hCG_1987383 Phospholipid scramblase, Homo sapiens

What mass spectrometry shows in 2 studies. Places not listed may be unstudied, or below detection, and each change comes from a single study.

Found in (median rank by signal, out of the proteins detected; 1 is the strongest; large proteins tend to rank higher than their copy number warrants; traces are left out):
craniopharyngioma; no. 2800 of 5300 (1 study)

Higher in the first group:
human SEM B-cell acute lymphoblastic leukemia cells carrying an auxin-inducible degron on CTCF | CTCF degradation by IAA (24 h) vs untreated | 1.3x (n=3)
human SEM B-cell acute lymphoblastic leukemia cells carrying an auxin-inducible degron on CTCF | CTCF degradation by IAA (48 h) vs untreated | 1.3x (n=3)